Cavia porcellus Uncharacterized protein (EEF1G)

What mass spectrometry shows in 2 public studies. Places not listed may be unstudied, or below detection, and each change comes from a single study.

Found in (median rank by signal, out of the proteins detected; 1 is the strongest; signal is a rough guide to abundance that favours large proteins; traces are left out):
- sclera  no. 230 of 6100 (1 study)
- retina  no. 250 of 6600 (1 study)
- choroid  no. 380 of 6700 (1 study)
- cochlea  no. 340 of 1300 (1 study)